putative malate dehydrogenase (A0A131XZW1), Ixodes ricinus

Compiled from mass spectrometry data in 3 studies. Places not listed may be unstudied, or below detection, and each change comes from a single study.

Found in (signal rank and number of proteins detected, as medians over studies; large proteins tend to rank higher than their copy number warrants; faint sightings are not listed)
• midgut: rank 130 of 800 (3 studies, 85 to 260)

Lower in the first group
• 5 days of feeding vs unfed [midgut of adult female Ixodes ricinus ticks]: 2.5× (n=3)
• 4 days after detachment vs unfed [midgut of adult female Ixodes ricinus ticks]: 4.4× (n=3)
• 6 days after detachment vs unfed [midgut of adult female Ixodes ricinus ticks]: 4.8× (n=3)
• 11 days after detachment vs unfed [midgut of adult female Ixodes ricinus ticks]: 2.4× (n=3)